Integrin adhesion complex proteins from cultured human podocytes nucleofected with a luciferase control

Integrin adhesion complexes are the protein assemblies that link integrin receptors on the cell surface to the actin cytoskeleton at sites where cells attach to their substrate. Here these complexes were isolated from cultured human kidney podocytes, the cells whose foot processes form part of the glomerular filtration barrier. The cells had been nucleofected with luciferase as a neutral control for experiments that overexpress the FERM-domain protein EPB41L5, and they were seeded on culture dishes for 24 hours before the complexes were isolated.

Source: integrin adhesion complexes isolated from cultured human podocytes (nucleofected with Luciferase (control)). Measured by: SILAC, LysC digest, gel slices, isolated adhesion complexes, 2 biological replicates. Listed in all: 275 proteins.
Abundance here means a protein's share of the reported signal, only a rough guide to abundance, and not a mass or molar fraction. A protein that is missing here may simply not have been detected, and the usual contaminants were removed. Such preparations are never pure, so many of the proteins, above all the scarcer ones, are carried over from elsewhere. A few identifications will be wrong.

1. VIM, Vimentin	11%, known location: cytoplasm and cytoskeleton
2. ACTB, Actin, cytoplasmic 1	9.9%, known location: cytoplasm and cytoskeleton
3. KRT8, Keratin, type II cytoskeletal 8	4.1%, known location: cytoplasm and nucleus
4. SLC25A5/SLC25A4/SLC25A6, ADP/ATP translocase 2	3.8%, known location: mitochondrion and membrane
5. MYH9, Myosin-9	3.4%, known location: cytoplasm and cytoskeleton
6. YBX1, Y-box-binding protein 1	3.4%, known location: cytoplasm and nucleus
7. ATP5F1B, ATP synthase F(1) complex subunit beta, mitochondrial	3.3%, known location: mitochondrion
8. HSPD1, 60 kDa heat shock protein, mitochondrial	2.8%, known location: mitochondrion
9. H1-2, Histone H1.2	2.1%, known location: nucleus and chromosome
10. AHNAK, Neuroblast differentiation-associated protein AHNAK	2.1%, known location: nucleus
11. MDH2, Malate dehydrogenase, mitochondrial	2%, known location: mitochondrion
12. ACTA2/ACTC1/ACTA1/…, Actin, aortic smooth muscle	1.9%, known location: cytoplasm and cytoskeleton
13. TLN1, Talin-1	1.6%, known location: cell projection and ruffle membrane
14. FLNA, Filamin-A	1.5%, known location: cytoplasm and cell cortex
15. HSPA8, Heat shock cognate 71 kDa protein	1.5%, known location: cytoplasm and melanosome
16. RPS8, Small ribosomal subunit protein eS8	1.3%, known location: cytoplasm and membrane
17. ANXA2/ANXA2P2, Annexin A2	1.2%, known location: secreted and extracellular space
18. ACTN4, Alpha-actinin-4	1.2%, known location: nucleus and cytoplasm
19. UBC/UBB/RPS27A, Polyubiquitin-C	1.1%, known location: cytoplasm and nucleus
20. VCL, Vinculin	1.1%, known location: cell membrane and cell junction
21. FLNB, Filamin-B	1%, known location: cytoplasm and cell cortex
22. ATP5F1A, ATP synthase F(1) complex subunit alpha, mitochondrial	0.99%, known location: mitochondrion and cell membrane
23. PGK1, Phosphoglycerate kinase 1	0.8%, known location: cytoplasm and cytosol
24. ALYREF, THO complex subunit 4	0.79%, known location: nucleus and cytoplasm
25. TUBA1B/TUBA1A/TUBA3E/…, Tubulin alpha-1B chain	0.76%, known location: cytoplasm and cytoskeleton
26. H1-5, Histone H1.5	0.73%, known location: nucleus and chromosome
27. ITGAV, Integrin alpha-V	0.72%, known location: cell membrane and cell junction
28. SERPINE1, Plasminogen activator inhibitor 1	0.72%, known location: secreted
29. ENO1, Alpha-enolase	0.65%, known location: cytoplasm and cell membrane
30. MAP4, Microtubule-associated protein 4	0.62%, known location: cytoplasm and cytoskeleton
31. FN1, Fibronectin	0.61%, known location: secreted and extracellular space
32. TPM3, Tropomyosin alpha-3 chain	0.59%, known location: cytoplasm and cytoskeleton
33. EEF1A1/EEF1A1P5, Elongation factor 1-alpha 1	0.56%, known location: cytoplasm and nucleus
34. RPS3A, Small ribosomal subunit protein eS1	0.56%, known location: cytoplasm and nucleus
35. TPI1, Triosephosphate isomerase	0.55%, known location: cytoplasm
36. HSPA5, Endoplasmic reticulum chaperone BiP	0.54%, known location: endoplasmic reticulum and melanosome
37. DLST, Dihydrolipoyllysine-residue succinyltransferase component of 2-oxoglutarate dehydrogenase complex, mitochondrial	0.52%, known location: mitochondrion and nucleus
38. RAN, GTP-binding nuclear protein Ran	0.52%, known location: nucleus and cytoplasm
39. TNC, Tenascin	0.5%, known location: secreted and extracellular space
40. PRDX5, Peroxiredoxin-5, mitochondrial	0.49%, known location: mitochondrion and cytoplasm
41. H4C1, Histone H4	0.48%, known location: nucleus and chromosome
42. ALDOA, Fructose-bisphosphate aldolase A	0.48%, known location: cytoplasm and myofibril
43. MARCKS, Myristoylated alanine-rich C-kinase substrate	0.47%, known location: cell membrane and cytoplasm
44. RPS3, Small ribosomal subunit protein uS3	0.47%, known location: cytoplasm and nucleus
45. KHDRBS1/KHDRBS2, KH domain-containing, RNA-binding, signal transduction-associated protein 1	0.46%, known location: nucleus and cytoplasm
46. HSP90AA1, Heat shock protein HSP 90-alpha	0.46%, known location: nucleus and cytoplasm
47. ITGB3, Integrin beta-3	0.46%, known location: cell membrane and cell projection
48. ASS1, Argininosuccinate synthase	0.46%, known location: cytoplasm and cytosol
49. ALDH6A1, Methylmalonate-semialdehyde/malonate-semialdehyde dehydrogenase [acylating], mitochondrial	0.45%, known location: mitochondrion
50. GLUD1/GLUD2, Glutamate dehydrogenase 1, mitochondrial	0.44%, known location: mitochondrion and endoplasmic reticulum
51. GAPDH, Glyceraldehyde-3-phosphate dehydrogenase	0.43%, known location: cytoplasm and cytosol
52. ACO2, Aconitate hydratase, mitochondrial	0.43%, known location: mitochondrion
53. EZR, Ezrin	0.41%, known location: apical cell membrane and cell projection
54. HNRNPC, Heterogeneous nuclear ribonucleoproteins C1/C2	0.39%, known location: nucleus
55. GSN, Gelsolin	0.39%, known location: cytoplasm and cytoskeleton
56. RPL23A, Large ribosomal subunit protein uL23	0.37%, known location: cytoplasm and nucleus
57. TUBB4B/TUBB2A/TUBB2B/…, Tubulin beta-4B chain	0.37%, known location: cytoplasm and cytoskeleton
58. LDHA, L-lactate dehydrogenase A chain	0.36%, known location: cytoplasm
59. SPTAN1, Spectrin alpha chain, non-erythrocytic 1	0.35%, known location: cytoplasm and cytoskeleton
60. RPS6, Small ribosomal subunit protein eS6	0.35%, known location: cytoplasm and nucleus
61. RPL5, Large ribosomal subunit protein uL18	0.35%, known location: cytoplasm and nucleus
62. HIBADH, 3-hydroxyisobutyrate dehydrogenase, mitochondrial	0.34%, known location: mitochondrion
63. BCL2L2/PABPN1, Bcl-2-like protein 2	0.34%, known location: mitochondrion
64. RPL29, Large ribosomal subunit protein eL29	0.33%, known location: cytoplasm
65. ZYX, Zyxin	0.32%, known location: cytoplasm and cytoskeleton
66. MSN, Moesin	0.31%, known location: cell membrane and cytoplasm
67. PHB2, Prohibitin-2	0.31%, known location: mitochondrion and cytoplasm
68. PPIA/PPIAL4D/PPIAL4A, Peptidyl-prolyl cis-trans isomerase A	0.3%, known location: cytoplasm and secreted
69. ETFA, Electron transfer flavoprotein subunit alpha, mitochondrial	0.29%, known location: mitochondrion
70. RPL26/RPL26L1, Large ribosomal subunit protein uL24	0.29%, known location: cytoplasm
71. ACTN1, Alpha-actinin-1	0.29%, known location: cytoplasm and cytoskeleton
72. VDAC1, Non-selective voltage-gated ion channel VDAC1	0.28%, known location: mitochondrion and cell membrane
73. IDH2, Isocitrate dehydrogenase [NADP], mitochondrial	0.27%, known location: mitochondrion
74. ACADL, Long-chain specific acyl-CoA dehydrogenase, mitochondrial	0.27%, known location: mitochondrion
75. HMGB1, High mobility group protein B1	0.27%, known location: nucleus and chromosome
76. AKR1A1, Aldo-keto reductase family 1 member A1	0.26%, known location: cytoplasm and cytosol
77. ATP1A1, Sodium/potassium-transporting ATPase subunit alpha-1	0.26%, known location: cell membrane and basolateral cell membrane
78. PKM, Pyruvate kinase PKM	0.26%, known location: cytoplasm and nucleus
79. LASP1, LIM and SH3 domain protein 1	0.26%, known location: cytoplasm and cell cortex
80. EWSR1, RNA-binding protein EWS	0.26%, known location: nucleus and cytoplasm
81. ITGB1, Integrin beta-1	0.26%, known location: cell membrane and cell projection
82. LDHB, L-lactate dehydrogenase B chain	0.26%, known location: cytoplasm and mitochondrion
83. ALDH2, Aldehyde dehydrogenase, mitochondrial	0.25%, known location: mitochondrion
84. NDUFA4, Cytochrome c oxidase subunit NDUFA4	0.24%, known location: mitochondrion
85. AHCY, Adenosylhomocysteinase	0.24%, known location: cytoplasm and melanosome
86. P4HB, Protein disulfide-isomerase	0.23%, known location: endoplasmic reticulum and melanosome
87. MDH1, Malate dehydrogenase, cytoplasmic	0.23%, known location: cytoplasm and cytosol
88. CCN1, CCN family member 1	0.23%, known location: secreted
89. IDH3A, Isocitrate dehydrogenase [NAD] subunit alpha, mitochondrial	0.22%, known location: mitochondrion
90. SDHB, Succinate dehydrogenase [ubiquinone] iron-sulfur subunit, mitochondrial	0.22%, known location: mitochondrion
91. RDX, Radixin	0.21%, known location: cell membrane and cytoplasm
92. NACA, Nascent polypeptide-associated complex subunit alpha, muscle-specific form	0.21%, known location: cytoplasm and nucleus
93. NCL, Nucleolin	0.21%, known location: nucleus and nucleolus
94. SEPTIN9, Septin-9	0.21%, known location: cytoplasm and cytoskeleton
95. DDX5, Probable ATP-dependent RNA helicase DDX5	0.19%, known location: nucleus and nucleolus
96. HNRNPA1/HNRNPA1L2, Heterogeneous nuclear ribonucleoprotein A1	0.19%, known location: nucleus and cytoplasm
97. SPTBN1, Spectrin beta chain, non-erythrocytic 1	0.18%, known location: cytoplasm and cytoskeleton
98. ISOC1, Isochorismatase domain-containing protein 1	0.16%
99. PC, Pyruvate carboxylase, mitochondrial	0.15%, known location: mitochondrion
100. MTHFD1, C-1-tetrahydrofolate synthase, cytoplasmic	0.15%, known location: cytoplasm
101. HADH, Hydroxyacyl-coenzyme A dehydrogenase, mitochondrial	0.14%, known location: mitochondrion
102. VIL1, Villin-1	0.14%, known location: cytoplasm and cytoskeleton
103. CLIC1, Chloride intracellular channel protein 1	0.14%, known location: nucleus and cytoplasm
104. CAPRIN1, Caprin-1	0.14%, known location: cytoplasm and cytoplasmic ribonucleoprotein granule
105. HNRNPD, Heterogeneous nuclear ribonucleoprotein D0	0.13%, known location: nucleus and cytoplasm
106. TGFBI, Transforming growth factor-beta-induced protein ig-h3	0.13%, known location: secreted and extracellular space
107. SEPTIN2, Septin-2	0.13%, known location: cytoplasm and cytoskeleton
108. MARCKSL1, MARCKS-related protein	0.12%, known location: cytoplasm and cytoskeleton
109. TPM4, Tropomyosin alpha-4 chain	0.12%, known location: cytoplasm and cytoskeleton
110. IGFBP2, Insulin-like growth factor-binding protein 2	0.12%, known location: secreted
111. RBMX/RBMXL2/RBMXL1, RNA-binding motif protein, X chromosome	0.12%, known location: nucleus
112. SERBP1, SERPINE1 mRNA-binding protein 1	0.12%, known location: cytoplasm and nucleus
113. CYCS, Cytochrome c	0.12%, known location: mitochondrion
114. KRT19, Keratin, type I cytoskeletal 19	0.12%
115. AK2, Adenylate kinase 2, mitochondrial	0.12%, known location: mitochondrion
116. YWHAE, 14-3-3 protein epsilon	0.11%, known location: nucleus and cytoplasm
117. H1-0, Histone H1.0	0.11%, known location: nucleus and chromosome
118. CALD1, Caldesmon	0.11%, known location: cytoplasm and cytoskeleton
119. RPL4, Large ribosomal subunit protein uL4	0.11%, known location: cytoplasm
120. G3BP2, Ras GTPase-activating protein-binding protein 2	0.11%, known location: cytoplasm and stress granule
121. PGAM1/PGAM2/PGAM4, Phosphoglycerate mutase 1	0.11%
122. RPS4X, Small ribosomal subunit protein eS4, X isoform	0.11%, known location: cytoplasm and nucleus
123. OXCT1, Succinyl-CoA:3-ketoacid coenzyme A transferase 1, mitochondrial	0.099%, known location: mitochondrion
124. HSPA9, Stress-70 protein, mitochondrial	0.095%, known location: mitochondrion and nucleus
125. ADAMTS1, A disintegrin and metalloproteinase with thrombospondin motifs 1	0.095%, known location: secreted and extracellular space
126. PARVA, Alpha-parvin	0.093%, known location: cell junction and focal adhesion
127. CLTC, Clathrin heavy chain 1	0.092%, known location: cytoplasmic vesicle membrane and membrane
128. PRDX1, Peroxiredoxin-1	0.091%, known location: cytoplasm and melanosome
129. SUCLG2, Succinate--CoA ligase [GDP-forming] subunit beta, mitochondrial	0.091%, known location: mitochondrion
130. HNRNPU, Heterogeneous nuclear ribonucleoprotein U	0.09%, known location: nucleus and chromosome
131. CFL1, Cofilin-1	0.09%, detected in 1 of 2, known location: nucleus and cytoplasm
132. TUBB4A, Tubulin beta-4A chain	0.084%, known location: cytoplasm and cytoskeleton
133. NPM1, Nucleophosmin	0.084%, known location: nucleus and nucleolus
134. CAT, Catalase	0.081%, known location: peroxisome
135. TNS1, Tensin-1	0.081%, known location: cell surface and cell junction
136. GOT2, Aspartate aminotransferase, mitochondrial	0.08%, known location: mitochondrion and cell membrane
137. VDAC2, Non-selective voltage-gated ion channel VDAC2	0.077%, known location: mitochondrion and membrane
138. YWHAG, 14-3-3 protein gamma	0.076%, known location: cytoplasm and cytosol
139. SEPTIN7, Septin-7	0.076%, known location: cytoplasm and chromosome
140. COTL1, Coactosin-like protein	0.076%, known location: cytoplasm and cytoskeleton
141. FUS/TAF15, RNA-binding protein FUS	0.074%, known location: nucleus
142. PDHB, Pyruvate dehydrogenase E1 component subunit beta, mitochondrial	0.074%, known location: mitochondrion
143. POSTN, Periostin	0.073%, known location: Golgi and secreted
144. MYH10, Myosin-10	0.07%, known location: cell projection and lamellipodium
145. PLEC, Plectin	0.07%, known location: cytoplasm and cytoskeleton
146. CRIP2, Cysteine-rich protein 2	0.069%
147. TPM2, Tropomyosin beta chain	0.069%, known location: cytoplasm and cytoskeleton
148. SUCLA2, Succinate--CoA ligase [ADP-forming] subunit beta, mitochondrial	0.068%, known location: mitochondrion
149. QDPR, Dihydropteridine reductase	0.067%
150. RSU1, Ras suppressor protein 1	0.066%
151. ATP6V1E1/ATP6V1E2, V-type proton ATPase subunit E 1	0.066%, known location: apical cell membrane and cytoplasmic vesicle
152. EIF2S2, Eukaryotic translation initiation factor 2 subunit 2	0.066%, known location: cytoplasm and cytosol
153. ILK, Scaffold protein ILK	0.064%, known location: cell junction and focal adhesion
154. DAB2, Disabled homolog 2	0.064%, known location: cytoplasm and cytoplasmic vesicle
155. EDIL3, EGF-like repeat and discoidin I-like domain-containing protein 3	0.061%, known location: secreted
156. ALDH1L1, Cytosolic 10-formyltetrahydrofolate dehydrogenase	0.061%, known location: cytoplasm and cytosol
157. IGFBP7, Insulin-like growth factor-binding protein 7	0.06%, known location: secreted
158. CNN3, Calponin-3	0.058%
159. GPD1, Glycerol-3-phosphate dehydrogenase [NAD(+)], cytoplasmic	0.058%, known location: cytoplasm
160. C1QTNF3, Complement C1q tumor necrosis factor-related protein 3	0.056%, known location: secreted
161. TGM2, Protein-glutamine gamma-glutamyltransferase 2	0.053%, known location: cytoplasm and cytosol
162. PDIA3, Protein disulfide-isomerase A3	0.053%, known location: endoplasmic reticulum and melanosome
163. LPP, Lipoma-preferred partner	0.051%, known location: nucleus and cytoplasm
164. DSP, Desmoplakin	0.051%, known location: cell junction and desmosome
165. H1-3, Histone H1.3	0.049%, known location: nucleus and chromosome
166. PPIB, Peptidyl-prolyl cis-trans isomerase B	0.048%, known location: virion and endoplasmic reticulum
167. VCP, Transitional endoplasmic reticulum ATPase	0.047%, known location: cytoplasm and cytosol
168. RPL19, Large ribosomal subunit protein eL19	0.045%, known location: cytoplasm
169. H1-1, Histone H1.1	0.045%, known location: nucleus and chromosome
170. FLNC, Filamin-C	0.044%, known location: cytoplasm and membrane
171. TKT, Transketolase	0.04%
172. RPL7A, Large ribosomal subunit protein eL8	0.04%, known location: cytoplasm
173. ATP5F1C, ATP synthase F(1) complex subunit gamma, mitochondrial	0.039%, known location: mitochondrion
174. PABPC1/PABPC3, Polyadenylate-binding protein 1	0.038%, known location: cytoplasm and stress granule
175. HSP90AB1, Heat shock protein HSP 90-beta	0.037%, known location: cytoplasm and melanosome
176. YWHAZ, 14-3-3 protein zeta/delta	0.037%, detected in 1 of 2, known location: cytoplasm and melanosome
177. AP2B1, AP-2 complex subunit beta	0.036%, known location: cell membrane and membrane
178. LMNA, Prelamin-A/C	0.036%, known location: nucleus and nucleoplasm
179. KRT7, Keratin, type II cytoskeletal 7	0.035%, known location: cytoplasm
180. DLD, Dihydrolipoyl dehydrogenase, mitochondrial	0.035%, known location: mitochondrion and nucleus
181. CENPV, Centromere protein V	0.034%, known location: chromosome and centromere
182. SEPTIN11, Septin-11	0.034%, known location: cytoplasm and cytoskeleton
183. KRT18, Keratin, type I cytoskeletal 18	0.033%, known location: nucleus and cytoplasm
184. CCT2, T-complex protein 1 subunit beta	0.032%, detected in 1 of 2, known location: cytoplasm
185. CLTA, Clathrin light chain A	0.032%, known location: cytoplasmic vesicle membrane and membrane
186. ILF2, Interleukin enhancer-binding factor 2	0.031%, known location: nucleus and nucleolus
187. GPI, Glucose-6-phosphate isomerase	0.031%, detected in 1 of 2, known location: cytoplasm and secreted
188. IQGAP1, Ras GTPase-activating-like protein IQGAP1	0.031%, known location: cell membrane and nucleus
189. CORO1C, Coronin-1C	0.03%, known location: cell membrane and cell projection
190. SUCLG1, Succinate--CoA ligase [ADP/GDP-forming] subunit alpha, mitochondrial	0.029%, detected in 1 of 2, known location: mitochondrion
191. U2AF2, Splicing factor U2AF 65 kDa subunit	0.029%, detected in 1 of 2, known location: nucleus
192. PDLIM1, PDZ and LIM domain protein 1	0.029%, known location: cytoplasm and cytoskeleton
193. KIF5B, Kinesin-1 heavy chain	0.028%, known location: cytoplasm and cytoskeleton
194. RPL13, Large ribosomal subunit protein eL13	0.026%, known location: cytoplasm
195. MVP, Major vault protein	0.026%, known location: cytoplasm and nucleus
196. CCT4, T-complex protein 1 subunit delta	0.024%, known location: cytoplasm and melanosome
197. PPFIBP1, Liprin-beta-1	0.024%, detected in 1 of 2, known location: cytoplasm and cell cortex
198. UQCRC1, Cytochrome b-c1 complex subunit 1, mitochondrial	0.023%, known location: mitochondrion
199. ACAA2, 3-ketoacyl-CoA thiolase, mitochondrial	0.023%, known location: mitochondrion
200. H1-10, Histone H1.10	0.022%, known location: nucleus and chromosome
201. DDX3X/DDX3Y, ATP-dependent RNA helicase DDX3X	0.022%, known location: cell membrane and nucleus
202. VASP, Vasodilator-stimulated phosphoprotein	0.021%, known location: cytoplasm and cytoskeleton
203. COQ9, Ubiquinone biosynthesis protein COQ9, mitochondrial	0.02%, known location: mitochondrion
204. SMCHD1, Structural maintenance of chromosomes flexible hinge domain-containing protein 1	0.02%, detected in 1 of 2, known location: chromosome
205. CTNNA1, Catenin alpha-1	0.02%, detected in 1 of 2, known location: cytoplasm and cytoskeleton
206. RPL27A, Large ribosomal subunit protein uL15	0.02%, detected in 1 of 2, known location: cytoplasm
207. SERPINH1, Serpin H1	0.02%, known location: endoplasmic reticulum
208. EEF1G, Elongation factor 1-gamma	0.019%
209. HADHA, Trifunctional enzyme subunit alpha, mitochondrial	0.018%, known location: mitochondrion
210. CTTN, Src substrate cortactin	0.018%, known location: cytoplasm and cytoskeleton
211. CLTB, Clathrin light chain B	0.018%, known location: cytoplasmic vesicle membrane and membrane
212. ERC1, ELKS/Rab6-interacting/CAST family member 1	0.018%, known location: cytoplasm and cytoskeleton
213. ANXA5, Annexin A5	0.016%, detected in 1 of 2
214. PDLIM5, PDZ and LIM domain protein 5	0.016%, known location: postsynaptic density and presynapse
215. TTN, Titin	0.016%, known location: cytoplasm and nucleus
216. CAP1, Adenylyl cyclase-associated protein 1	0.016%, known location: cell membrane
217. EIF4G1, Eukaryotic translation initiation factor 4 gamma 1	0.016%, known location: cytoplasm and nucleus
218. CNN2, Calponin-2	0.016%
219. LIMA1, LIM domain and actin-binding protein 1	0.016%, known location: cytoplasm and cell junction
220. TLN2, Talin-2	0.016%, known location: cytoplasm and cell junction
221. CKAP4, Cytoskeleton-associated protein 4	0.016%, known location: endoplasmic reticulum and cell membrane
222. RPS23, Small ribosomal subunit protein uS12	0.015%, known location: cytoplasm and cytosol
223. HSPA1B, Heat shock 70 kDa protein 1A/1B	0.015%
224. KPNB1, Importin subunit beta-1	0.015%, known location: cytoplasm and nucleus
225. AKAP12, A-kinase anchor protein 12	0.015%, known location: cytoplasm and cell cortex
226. DDX27, Probable ATP-dependent RNA helicase DDX27	0.015%, known location: nucleus and nucleolus
227. ARHGEF7/ARHGEF6, Rho guanine nucleotide exchange factor 7	0.014%, known location: cell junction and focal adhesion
228. COLGALT1, Procollagen galactosyltransferase 1	0.013%, known location: endoplasmic reticulum
229. RPLP0/RPLP0P6, Large ribosomal subunit protein uL10	0.013%, known location: nucleus and cytoplasm
230. TMOD3, Tropomodulin-3	0.013%, known location: cytoplasm and cytoskeleton
231. HP1BP3, Heterochromatin protein 1-binding protein 3	0.012%, known location: nucleus and chromosome
232. RANBP1, Ran-specific GTPase-activating protein	0.012%, detected in 1 of 2
233. PDLIM7, PDZ and LIM domain protein 7	0.012%, known location: cytoplasm and cytoskeleton
234. HSP90B1, Endoplasmin	0.012%, detected in 1 of 2, known location: endoplasmic reticulum and sarcoplasmic reticulum lumen
235. EPB41L2, Band 4.1-like protein 2	0.011%, known location: cytoplasm and cytoskeleton
236. RPL6, Large ribosomal subunit protein eL6	0.011%, known location: cytoplasm and cytosol
237. HMGB2, High mobility group protein B2	0.011%, detected in 1 of 2, known location: nucleus and chromosome
238. CNN1, Calponin-1	0.011%, detected in 1 of 2
239. ACAT2, Acetyl-CoA acetyltransferase, cytosolic	0.011%, known location: cytoplasm and cytosol
240. HNRNPA3, Heterogeneous nuclear ribonucleoprotein A3	0.0095%, known location: nucleus
241. RPL35, Large ribosomal subunit protein uL29	0.0093%, known location: cytoplasm
242. PPP2R1A, Serine/threonine-protein phosphatase 2A 65 kDa regulatory subunit A alpha isoform	0.0093%, detected in 1 of 2, known location: cytoplasm and nucleus
243. RPS24, Small ribosomal subunit protein eS24	0.0091%, known location: cytoplasm and nucleus
244. ECHS1, Enoyl-CoA hydratase, mitochondrial	0.0089%, detected in 1 of 2, known location: mitochondrion
245. MYH6, Myosin-6	0.0089%, detected in 1 of 2, known location: cytoplasm and myofibril
246. CAPZA1/CAPZA2, F-actin-capping protein subunit alpha-1	0.0087%, detected in 1 of 2, known location: cytoplasm and cytoskeleton
247. PAICS, Bifunctional phosphoribosylaminoimidazole carboxylase/phosphoribosylaminoimidazole succinocarboxamide synthetase	0.0079%
248. ACTR1A/ACTR1B, Alpha-centractin	0.0078%, known location: cytoplasm and cytoskeleton
249. RPL8, Large ribosomal subunit protein uL2	0.0074%, detected in 1 of 2, known location: cytoplasm
250. GATD3, Glutamine amidotransferase-like class 1 domain-containing protein 3, mitochondrial	0.0074%, detected in 1 of 2, known location: mitochondrion
251. CLIC4, Chloride intracellular channel protein 4	0.0073%, detected in 1 of 2, known location: cytoplasm and cytoskeleton
252. RPS2, Small ribosomal subunit protein uS5	0.0065%, detected in 1 of 2, known location: cytoplasm and nucleus
253. CALB1, Calbindin	0.0062%, detected in 1 of 2
254. ZNF22, Zinc finger protein 22	0.0057%, detected in 1 of 2, known location: nucleus
255. PHLDB2, Pleckstrin homology-like domain family B member 2	0.0056%, detected in 1 of 2, known location: cytoplasm and cell cortex
256. DDX21, Nucleolar RNA helicase 2	0.0055%, known location: nucleus and nucleolus
257. DBN1, Drebrin	0.0054%, known location: cytoplasm and cell projection
258. LUZP1, Leucine zipper protein 1	0.0052%, detected in 1 of 2, known location: cytoplasm and cytoskeleton
259. RPL18, Large ribosomal subunit protein eL18	0.0047%, known location: cytoplasm and cytosol
260. EEF2, Elongation factor 2	0.0043%, detected in 1 of 2, known location: cytoplasm and nucleus
261. RPS7, Small ribosomal subunit protein eS7	0.0039%, detected in 1 of 2, known location: cytoplasm and cytoskeleton
262. DLAT, Dihydrolipoyllysine-residue acetyltransferase component of pyruvate dehydrogenase complex, mitochondrial	0.0032%, detected in 1 of 2, known location: mitochondrion
263. MAPRE1, Microtubule-associated protein RP/EB family member 1	0.0029%, detected in 1 of 2, known location: cytoplasm and cytoskeleton
264. PALLD, Palladin	0.0028%, detected in 1 of 2, known location: cytoplasm and cytoskeleton
265. TES, Testin	0.0027%, detected in 1 of 2, known location: cytoplasm and cell junction
266. EIF3A, Eukaryotic translation initiation factor 3 subunit A	0.0025%, detected in 1 of 2, known location: cytoplasm
267. PXN, Paxillin	0.0019%, detected in 1 of 2, known location: cytoplasm and cytoskeleton
268. EIF3H, Eukaryotic translation initiation factor 3 subunit H	0.0017%, known location: cytoplasm
269. LRRFIP1, Leucine-rich repeat flightless-interacting protein 1	0.0017%, detected in 1 of 2, known location: nucleus and cytoplasm
270. ENAH, Protein enabled homolog	0.0016%, detected in 1 of 2, known location: cytoplasm and cytoskeleton
271. PLS3, Plastin-3	0.0014%, detected in 1 of 2, known location: cytoplasm
272. CKAP5, Cytoskeleton-associated protein 5	0.0012%, detected in 1 of 2, known location: cytoplasm and cytoskeleton
273. AIFM1, Apoptosis-inducing factor 1, mitochondrial	0.0012%, detected in 1 of 2, known location: mitochondrion and cytoplasm
274. CCDC137, Coiled-coil domain-containing protein 137	0.0012%, detected in 1 of 2, known location: chromosome
275. TJP2, Tight junction protein 2	0.0011%, detected in 1 of 2, known location: cell junction and adherens junction

Core adhesion components such as talin-1, vinculin, filamins A and B, alpha-actinin-4, tensin-1, integrins alpha-V and beta-3, and fibronectin are detected alongside abundant vimentin, actin and non-muscle myosin-9. Mitochondrial, ribosomal and histone proteins are also prominent, because adhesion-complex isolation yields a crude fraction that retains some material from the rest of the cell.